## Arabidopsis thaliana At2g41380 – (thale cress) hypothetical protein [AT2G41380]

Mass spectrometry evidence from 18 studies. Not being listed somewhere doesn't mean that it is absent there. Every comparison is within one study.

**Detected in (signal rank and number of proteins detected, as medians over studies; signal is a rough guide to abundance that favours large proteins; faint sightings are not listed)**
  cell suspension culture	no. 210 of 4800 (1 study)
  cultured cells	no. 1400 of 5100 (2 studies, 850 to 1900)
  root	no. 1800 of 7600 (3 studies, 1200 to 2100)
  whole plant	no. 2500 of 4900 (3 studies, 2500 to 6000)
  leaf	no. 2200 of 3700 (1 study)
  seedling	no. 2700 of 5400 (7 studies, 1700 to 3500)
  shoot	no. 3100 of 6100 (2 studies, 2400 to 3900)

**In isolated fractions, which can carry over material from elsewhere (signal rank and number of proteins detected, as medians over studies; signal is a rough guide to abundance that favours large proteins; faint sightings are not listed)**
  cell suspension culture, soluble fraction	no. 730 of 6000 (1 study)

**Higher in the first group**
  nitrogen starvation vs control with nitrogen — Arabidopsis thaliana Col-0 plants — 4.3-fold (n=4)
  nitrogen starvation vs control with nitrogen, in atg5 knockout — Arabidopsis thaliana plants — 4.6-fold (n=4)
  nitrogen starvation vs control with nitrogen, in atg7 knockout — Arabidopsis thaliana plants — 5.5-fold (n=4)
  nitrogen starvation vs control with nitrogen, in atg8 nine-gene mutant — Arabidopsis thaliana plants — 6.2-fold (n=4)

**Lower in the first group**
  phosphate vs phosphate-starved — Arabidopsis thaliana suspension cell cultures — 2.5-fold (n=4)
  phosphite vs phosphate-starved — Arabidopsis thaliana suspension cell cultures — 2.1-fold (n=4)
  10 mM KNO3 vs 1 mM KNO3, in Col-0 wild type — roots of 11-day-old Arabidopsis thaliana seedlings — 4.3-fold (n=4)
  10 mM KNO3 vs 1 mM KNO3, in nlp7 mutant — roots of 11-day-old Arabidopsis thaliana seedlings — 2.5-fold (n=4)
  10 mM KNO3 vs 1 mM KNO3, in anac mutant — roots of 11-day-old Arabidopsis thaliana seedlings — 2.5-fold (n=3)

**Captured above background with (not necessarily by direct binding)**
  histone H2B-TurboID pull-down vs nuclear TurboID-YFP control — biotin-labelled streptavidin pull-downs from transgenic Arabidopsis thaliana seedlings expressing nuclear TurboID-YFP — 3.9-fold (n=3)